## Xenopus tropicalis pklr (Pyruvate kinase)

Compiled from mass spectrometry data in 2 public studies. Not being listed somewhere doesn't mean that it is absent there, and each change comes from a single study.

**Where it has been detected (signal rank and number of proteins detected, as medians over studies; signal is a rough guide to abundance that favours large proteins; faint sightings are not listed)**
• embryo [no. 51 of 1900 (1 study)]
• toe tip [no. 270 of 2300 (1 study)]
• back skin [no. 320 of 2100 (1 study)]
• toe tip with claw [no. 420 of 2100 (1 study)]